## Copper-transporting ATPase 2 (Atp7b), Mus musculus

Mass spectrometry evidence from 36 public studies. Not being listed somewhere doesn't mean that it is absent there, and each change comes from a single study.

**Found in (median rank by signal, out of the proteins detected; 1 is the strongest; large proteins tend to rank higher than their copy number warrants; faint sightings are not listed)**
  cortical GFP-negative cells | #1800 of 4700 (1 study)
  alveolar type 2 cells | #2100 of 3700 (1 study)
  quadriceps muscle | #2600 of 4000 (1 study)
  lung | #3700 of 8200 (2 studies, 3600 to 3900)
  liver | #3500 of 6400 (26 studies, middle half 3200 to 4200)
  hepatocytes | #4300 of 7100 (2 studies)
  femur | #4000 of 6200 (1 study)
  kidney | #6600 of 11000 (1 study)
  brain | #6700 of 11000 (1 study)

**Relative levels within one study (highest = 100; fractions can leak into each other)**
  liver 100, brain 55, kidney 52

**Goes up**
  Slc6a6 (TauT) knockout vs wild type [Lin-negative leukemia stem cells sorted from spleens of leukemic mice]: 1.9× (n=5)
  hepatocyte-specific Atg7 knockout vs control [cytoplasmic fraction of livers from 3-month-old C57BL/6 mice]: 1.8×
  old (24 months) vs young (3 months) [whole lung of C57BL/6 mice]: quantified only in old (n=4)

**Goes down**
  4 weeks vs 1 week of age [spleen of C57BL/6J mice]: 2.6× (n=10)
  8 weeks vs 4 weeks of age [spleen of C57BL/6J mice]: quantified only in 4 weeks (n=10)

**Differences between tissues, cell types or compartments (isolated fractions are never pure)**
  GFP-positive interneurons vs GFP-negative cells, both sham [Mus musculus]: 7.6× higher (n=6)
  kidney vs liver, ZT4 [Mus musculus nuclear extract]: 2.6× lower (n=3)
  kidney vs liver, ZT7 [Mus musculus nuclear extract]: 1.6× lower (n=3)
  liver vs brain [Mus musculus]: 1.8× higher (n=2)